# Os08g0560900 – Photosystem I reaction center subunit II, chloroplastic, Oryza sativa [Q84PB4]

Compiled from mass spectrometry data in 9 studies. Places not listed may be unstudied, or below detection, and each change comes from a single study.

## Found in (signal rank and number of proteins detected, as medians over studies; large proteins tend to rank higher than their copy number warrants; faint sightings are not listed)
- leaf (Oryza sativa with Schizotetranychus oryzae)	#11 of 510 (1 study)
- shoot (Oryza sativa with Rhizoctonia solani)	#48 of 4300 (1 study)
- leaf	#64 of 6800 (6 studies, 10 to 1200)
- shoot	#56 of 4300 (1 study)
- seedling	#110 of 4200 (1 study)

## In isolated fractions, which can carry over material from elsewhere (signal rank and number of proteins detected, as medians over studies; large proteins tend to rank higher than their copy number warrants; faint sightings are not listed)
- shoot, extracellular vesicles	#27 of 3900 (1 study)
- shoot, extracellular vesicles (Oryza sativa with Rhizoctonia solani)	#28 of 3300 (1 study)
- chloroplasts, membranes	#17 of 440 (1 study)

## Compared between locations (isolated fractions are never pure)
- seed vs leaf [Oryza sativa]: 8.4-fold lower (n=3)